Protein changes from pancreatic progenitors to duct-like organoids derived from human embryonic stem cells (HUES8) (rows 1–191 of 2678)

The human embryonic stem cell line HUES8 was differentiated to pancreatic progenitors (day 13), and these were then matured into three-dimensional pancreatic duct-like organoids (day 59). This comparison contrasts the organoids with the progenitors. The two stages differ in both time and culture format, so the changes reflect the whole differentiation programme rather than a single factor.

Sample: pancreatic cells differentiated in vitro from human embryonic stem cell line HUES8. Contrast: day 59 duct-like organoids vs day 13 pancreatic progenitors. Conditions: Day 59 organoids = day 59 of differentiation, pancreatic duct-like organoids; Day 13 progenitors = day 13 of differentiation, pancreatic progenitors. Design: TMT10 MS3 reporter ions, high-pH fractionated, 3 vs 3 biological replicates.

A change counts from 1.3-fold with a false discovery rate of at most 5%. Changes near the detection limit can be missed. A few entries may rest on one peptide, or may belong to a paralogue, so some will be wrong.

Of 6098 proteins tested, 1475 were higher and 1203 lower in “Day 59 organoids” than in “Day 13 progenitors”.

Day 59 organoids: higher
{"gene name": "IVL", "factor": "110×", "replicates agreeing": "3/3"}
{"gene name": "CTSE", "factor": "100×", "replicates agreeing": "3/3"}
{"gene name": "MMP1", "factor": "71×", "replicates agreeing": "3/3"}
{"gene name": "S100A4", "factor": "55×", "replicates agreeing": "3/3"}
{"gene name": "AKR1C1", "factor": "45×", "replicates agreeing": "3/3"}
{"gene name": "TFF2", "factor": "41×", "replicates agreeing": "3/3"}
{"gene name": "FABP1", "factor": "40×", "replicates agreeing": "3/3"}
{"gene name": "SULT1E1", "factor": "38×", "replicates agreeing": "3/3"}
{"gene name": "AKR1B10", "factor": "38×", "replicates agreeing": "3/3"}
{"gene name": "SERPINB5", "factor": "36×", "replicates agreeing": "3/3"}
{"gene name": "LYZ", "factor": "35×", "replicates agreeing": "3/3"}
{"gene name": "AGR2", "factor": "35×", "replicates agreeing": "3/3"}
{"gene name": "TSPAN8", "factor": "32×", "replicates agreeing": "3/3"}
{"gene name": "METTL7A", "factor": "26×", "replicates agreeing": "3/3"}
{"gene name": "CRYAB", "factor": "25×", "replicates agreeing": "3/3"}
{"gene name": "S100A14", "factor": "24×", "replicates agreeing": "3/3"}
{"gene name": "HMGCS2", "factor": "23×", "replicates agreeing": "3/3"}
{"gene name": "CAPS", "factor": "22×", "replicates agreeing": "3/3"}
{"gene name": "AGR3", "factor": "21×", "replicates agreeing": "3/3"}
{"gene name": "TRIM29", "factor": "21×", "replicates agreeing": "3/3"}
{"gene name": "NQO1", "factor": "21×", "replicates agreeing": "3/3"}
{"gene name": "MUC1", "factor": "19×", "replicates agreeing": "3/3"}
{"gene name": "GPAA1", "factor": "19×", "replicates agreeing": "3/3"}
{"gene name": "ALDH1A1", "factor": "18×", "replicates agreeing": "3/3"}
{"gene name": "CEACAM5", "factor": "18×", "replicates agreeing": "3/3"}
{"gene name": "ADGRG1", "factor": "17×", "replicates agreeing": "3/3"}
{"gene name": "BAAT", "factor": "17×", "replicates agreeing": "3/3"}
{"gene name": "ANXA10", "factor": "16×", "replicates agreeing": "3/3"}
{"gene name": "GPX2", "factor": "16×", "replicates agreeing": "3/3"}
{"gene name": "A1CF", "factor": "16×", "replicates agreeing": "3/3"}
{"gene name": "S100A9", "factor": "16×", "replicates agreeing": "3/3"}
{"gene name": "SULT1C2", "factor": "15×", "replicates agreeing": "3/3"}
{"gene name": "POF1B", "factor": "15×", "replicates agreeing": "3/3"}
{"gene name": "ALDH1A2", "factor": "15×", "replicates agreeing": "3/3"}
{"gene name": "ANXA13", "factor": "15×", "replicates agreeing": "3/3"}
{"gene name": "IRF9", "factor": "15×", "replicates agreeing": "3/3"}
{"gene name": "HGD", "factor": "14×", "replicates agreeing": "3/3"}
{"gene name": "CEACAM1", "factor": "13×", "replicates agreeing": "3/3"}
{"gene name": "ACOT1", "factor": "13×", "replicates agreeing": "3/3"}
{"gene name": "CEP250", "factor": "13×", "replicates agreeing": "3/3"}
{"gene name": "ENTPD5", "factor": "13×", "replicates agreeing": "3/3"}
{"gene name": "NNMT", "factor": "13×", "replicates agreeing": "3/3"}
{"gene name": "SULT1A3", "factor": "12×", "replicates agreeing": "3/3"}
{"gene name": "SERPINB2", "factor": "12×", "replicates agreeing": "3/3"}
{"gene name": "ANXA1", "factor": "12×", "replicates agreeing": "3/3"}
{"gene name": "TUBA4A", "factor": "11×", "replicates agreeing": "3/3"}
{"gene name": "PALM3", "factor": "11×", "replicates agreeing": "3/3"}
{"gene name": "PDZK1", "factor": "11×", "replicates agreeing": "3/3"}
{"gene name": "NDRG1", "factor": "11×", "replicates agreeing": "3/3"}
{"gene name": "CKMT1A", "factor": "11×", "replicates agreeing": "3/3"}
{"gene name": "IMUP", "factor": "10×", "replicates agreeing": "3/3"}
{"gene name": "COMT", "factor": "9.7×", "replicates agreeing": "3/3"}
{"gene name": "PKP1", "factor": "9.2×", "replicates agreeing": "3/3"}
{"gene name": "CDKN2A", "factor": "9.2×", "replicates agreeing": "3/3"}
{"gene name": "ALDOB", "factor": "8.9×", "replicates agreeing": "3/3"}
{"gene name": "VILL", "factor": "8.6×", "replicates agreeing": "3/3"}
{"gene name": "MVP", "factor": "8.6×", "replicates agreeing": "3/3"}
{"gene name": "ANPEP", "factor": "8.5×", "replicates agreeing": "3/3"}
{"gene name": "LMNA", "factor": "8.2×", "replicates agreeing": "3/3"}
{"gene name": "MAOA", "factor": "7.8×", "replicates agreeing": "3/3"}
{"gene name": "MUC13", "factor": "7.8×", "replicates agreeing": "3/3"}
{"gene name": "COL14A1", "factor": "7.7×", "replicates agreeing": "3/3"}
{"gene name": "CA4", "factor": "7.5×", "replicates agreeing": "3/3"}
{"gene name": "AKR1C3", "factor": "7.5×", "replicates agreeing": "3/3"}
{"gene name": "PLP2", "factor": "7.2×", "replicates agreeing": "3/3"}
{"gene name": "MAOB", "factor": "7×", "replicates agreeing": "3/3"}
{"gene name": "SQRDL", "factor": "7×", "replicates agreeing": "3/3"}
{"gene name": "PLA2G4A", "factor": "6.7×", "replicates agreeing": "3/3"}
{"gene name": "MISP", "factor": "6.5×", "replicates agreeing": "3/3"}
{"gene name": "CDH17", "factor": "6.5×", "replicates agreeing": "3/3"}
{"gene name": "PSMB8", "factor": "6.5×", "replicates agreeing": "3/3"}
{"gene name": "LAMC2", "factor": "6.4×", "replicates agreeing": "3/3"}
{"gene name": "S100A6", "factor": "6.4×", "replicates agreeing": "3/3"}
{"gene name": "GSTA1", "factor": "6.4×", "replicates agreeing": "3/3"}
{"gene name": "VSIG1", "factor": "6.3×", "replicates agreeing": "3/3"}
{"gene name": "KRT20", "factor": "6.3×", "replicates agreeing": "3/3"}
{"gene name": "GMDS", "factor": "6×", "replicates agreeing": "3/3"}
{"gene name": "ERO1LB", "factor": "5.7×", "replicates agreeing": "3/3"}
{"gene name": "GP2", "factor": "5.7×", "replicates agreeing": "3/3"}
{"gene name": "SP100", "factor": "5.5×", "replicates agreeing": "3/3"}
{"gene name": "METTL7B", "factor": "5.5×", "replicates agreeing": "3/3"}
{"gene name": "AHR", "factor": "5.4×", "replicates agreeing": "3/3"}
{"gene name": "HSPB1", "factor": "5.4×", "replicates agreeing": "3/3"}
{"gene name": "SEPHS2", "factor": "5.4×", "replicates agreeing": "3/3"}
{"gene name": "LAD1", "factor": "5.3×", "replicates agreeing": "3/3"}
{"gene name": "LCP1", "factor": "5.3×", "replicates agreeing": "3/3"}
{"gene name": "LAMA3", "factor": "5.2×", "replicates agreeing": "3/3"}
{"gene name": "ACADS", "factor": "5.2×", "replicates agreeing": "3/3"}
{"gene name": "COL11A1", "factor": "5.2×", "replicates agreeing": "3/3"}
{"gene name": "ACOT11", "factor": "5.1×", "replicates agreeing": "3/3"}
{"gene name": "MEST", "factor": "5×", "replicates agreeing": "3/3"}
{"gene name": "S100A8", "factor": "5×", "replicates agreeing": "3/3"}
{"gene name": "CALML4", "factor": "5×", "replicates agreeing": "3/3"}
{"gene name": "EPB41L1", "factor": "4.9×", "replicates agreeing": "3/3"}
{"gene name": "GATM", "factor": "4.9×", "replicates agreeing": "3/3"}
{"gene name": "POC1B-GALNT4", "factor": "4.7×", "replicates agreeing": "3/3"}

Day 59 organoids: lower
{"gene": "PODXL", "factor": "24×", "replicates agreeing": "3/3"}
{"gene": "RBP1", "factor": "14×", "replicates agreeing": "3/3"}
{"gene": "CPVL", "factor": "7×", "replicates agreeing": "3/3"}
{"gene": "SLC2A3", "factor": "7×", "replicates agreeing": "3/3"}
{"gene": "DPYSL4", "factor": "6.9×", "replicates agreeing": "3/3"}
{"gene": "MFAP2", "factor": "6.6×", "replicates agreeing": "3/3"}
{"gene": "CRMP1", "factor": "6.1×", "replicates agreeing": "3/3"}
{"gene": "SERPINI1", "factor": "6×", "replicates agreeing": "3/3"}
{"gene": "PTBP2", "factor": "5.8×", "replicates agreeing": "3/3"}
{"gene": "CLIC6", "factor": "5.5×", "replicates agreeing": "3/3"}
{"gene": "PTGIS", "factor": "5.4×", "replicates agreeing": "3/3"}
{"gene": "LRRC58", "factor": "5.4×", "replicates agreeing": "3/3"}
{"gene": "SORT1", "factor": "5.4×", "replicates agreeing": "3/3"}
{"gene": "ADA", "factor": "5.2×", "replicates agreeing": "3/3"}
{"gene": "LIN28A", "factor": "5×", "replicates agreeing": "3/3"}
{"gene": "CDH2", "factor": "5×", "replicates agreeing": "3/3"}
{"gene": "CADM1", "factor": "5×", "replicates agreeing": "3/3"}
{"gene": "CNN1", "factor": "4.8×", "replicates agreeing": "3/3"}
{"gene": "TAGLN", "factor": "4.4×", "replicates agreeing": "3/3"}
{"gene": "MSI1", "factor": "4.3×", "replicates agreeing": "3/3"}
{"gene": "FLRT2", "factor": "4.2×", "replicates agreeing": "3/3"}
{"gene": "NES", "factor": "4.2×", "replicates agreeing": "3/3"}
{"gene": "TUBB2B", "factor": "4.2×", "replicates agreeing": "3/3"}
{"gene": "CD81", "factor": "4.1×", "replicates agreeing": "3/3"}
{"gene": "DCX", "factor": "4.1×", "replicates agreeing": "3/3"}
{"gene": "DPYSL5", "factor": "3.9×", "replicates agreeing": "3/3"}
{"gene": "GNB4", "factor": "3.9×", "replicates agreeing": "3/3"}
{"gene": "PRCP", "factor": "3.9×", "replicates agreeing": "3/3"}
{"gene": "ARHGAP28", "factor": "3.8×", "replicates agreeing": "3/3"}
{"gene": "LIMD2", "factor": "3.8×", "replicates agreeing": "3/3"}
{"gene": "FLNC", "factor": "3.8×", "replicates agreeing": "3/3"}
{"gene": "RBPMS2", "factor": "3.8×", "replicates agreeing": "3/3"}
{"gene": "MRC2", "factor": "3.8×", "replicates agreeing": "3/3"}
{"gene": "PCBP4", "factor": "3.7×", "replicates agreeing": "3/3"}
{"gene": "CDH6", "factor": "3.6×", "replicates agreeing": "3/3"}
{"gene": "SPC24", "factor": "3.5×", "replicates agreeing": "3/3"}
{"gene": "FSCN1", "factor": "3.5×", "replicates agreeing": "3/3"}
{"gene": "CAMK1", "factor": "3.5×", "replicates agreeing": "3/3"}
{"gene": "ALPL", "factor": "3.5×", "replicates agreeing": "3/3"}
{"gene": "CDC25C", "factor": "3.5×", "replicates agreeing": "3/3"}
{"gene": "CPE", "factor": "3.4×", "replicates agreeing": "3/3"}
{"gene": "NUSAP1", "factor": "3.4×", "replicates agreeing": "3/3"}
{"gene": "SPC25", "factor": "3.4×", "replicates agreeing": "3/3"}
{"gene": "DAG1", "factor": "3.4×", "replicates agreeing": "3/3"}
{"gene": "TMSB15B", "factor": "3.4×", "replicates agreeing": "3/3"}
{"gene": "ACBD7", "factor": "3.3×", "replicates agreeing": "3/3"}
{"gene": "CD99", "factor": "3.3×", "replicates agreeing": "3/3"}
{"gene": "COL18A1", "factor": "3.3×", "replicates agreeing": "3/3"}
{"gene": "HIST1H1D", "factor": "3.3×", "replicates agreeing": "3/3"}
{"gene": "GPC3", "factor": "3.2×", "replicates agreeing": "3/3"}
{"gene": "MYL9", "factor": "3.2×", "replicates agreeing": "3/3"}
{"gene": "PALD1", "factor": "3.2×", "replicates agreeing": "3/3"}
{"gene": "WNK2", "factor": "3.1×", "replicates agreeing": "3/3"}
{"gene": "KIRREL", "factor": "3×", "replicates agreeing": "3/3"}
{"gene": "ENO2", "factor": "3×", "replicates agreeing": "3/3"}
{"gene": "PTK7", "factor": "3×", "replicates agreeing": "3/3"}
{"gene": "ARG2", "factor": "3×", "replicates agreeing": "3/3"}
{"gene": "CTSL", "factor": "3×", "replicates agreeing": "3/3"}
{"gene": "HOMER3", "factor": "3×", "replicates agreeing": "3/3"}
{"gene": "CD276", "factor": "3×", "replicates agreeing": "3/3"}
{"gene": "CTSB", "factor": "3×", "replicates agreeing": "3/3"}
{"gene": "LBH", "factor": "3×", "replicates agreeing": "3/3"}
{"gene": "NEFM", "factor": "3×", "replicates agreeing": "3/3"}
{"gene": "TGM2", "factor": "3×", "replicates agreeing": "3/3"}
{"gene": "BASP1", "factor": "2.9×", "replicates agreeing": "3/3"}
{"gene": "NUF2", "factor": "2.9×", "replicates agreeing": "3/3"}
{"gene": "TCEA2", "factor": "2.9×", "replicates agreeing": "3/3"}
{"gene": "UCHL1", "factor": "2.9×", "replicates agreeing": "3/3"}
{"gene": "MTTP", "factor": "2.9×", "replicates agreeing": "3/3"}
{"gene": "KIF5C", "factor": "2.9×", "replicates agreeing": "3/3"}
{"gene": "AIF1L", "factor": "2.9×", "replicates agreeing": "3/3"}
{"gene": "GPSM1", "factor": "2.9×", "replicates agreeing": "3/3"}
{"gene": "CALD1", "factor": "2.8×", "replicates agreeing": "3/3"}
{"gene": "WHSC1", "factor": "2.8×", "replicates agreeing": "3/3"}
{"gene": "INA", "factor": "2.8×", "replicates agreeing": "3/3"}
{"gene": "PMM1", "factor": "2.8×", "replicates agreeing": "3/3"}
{"gene": "GPC6", "factor": "2.8×", "replicates agreeing": "3/3"}
{"gene": "PPT1", "factor": "2.7×", "replicates agreeing": "3/3"}
{"gene": "STMN2", "factor": "2.7×", "replicates agreeing": "3/3"}
{"gene": "SORD", "factor": "2.7×", "replicates agreeing": "3/3"}
{"gene": "TRIM71", "factor": "2.7×", "replicates agreeing": "3/3"}
{"gene": "NDC80", "factor": "2.7×", "replicates agreeing": "3/3"}
{"gene": "STAT1", "factor": "2.7×", "replicates agreeing": "3/3"}
{"gene": "PRSS23", "factor": "2.7×", "replicates agreeing": "3/3"}
{"gene": "CACNB3", "factor": "2.6×", "replicates agreeing": "3/3"}
{"gene": "CDK1", "factor": "2.6×", "replicates agreeing": "3/3"}
{"gene": "HIP1", "factor": "2.6×", "replicates agreeing": "3/3"}
{"gene": "RCOR2", "factor": "2.6×", "replicates agreeing": "3/3"}
{"gene": "BIRC5", "factor": "2.6×", "replicates agreeing": "3/3"}
{"gene": "CHN1", "factor": "2.6×", "replicates agreeing": "3/3"}
{"gene": "BAG2", "factor": "2.6×", "replicates agreeing": "3/3"}
{"gene": "MDK", "factor": "2.6×", "replicates agreeing": "3/3"}
{"gene": "GLDC", "factor": "2.6×", "replicates agreeing": "3/3"}
{"gene": "PRKAA2", "factor": "2.6×", "replicates agreeing": "3/3"}
{"gene": "CSRP2", "factor": "2.5×", "replicates agreeing": "3/3"}

Proteins rising in the organoids include mucin and gastric-type markers also seen in early pancreatic precursor lesions (MUC1, TFF2, AGR2, AGR3, CTSE, CEACAM5), together with squamous-type proteins such as involucrin, TRIM29 and SERPINB5, in line with the plastic character of these organoids. Proteins that fall include markers of immature or neural-like progenitor states, among them nestin, doublecortin, LIN28A, N-cadherin and podocalyxin. The three replicates per stage are repeats from a single embryonic stem cell line, so they come from one donor.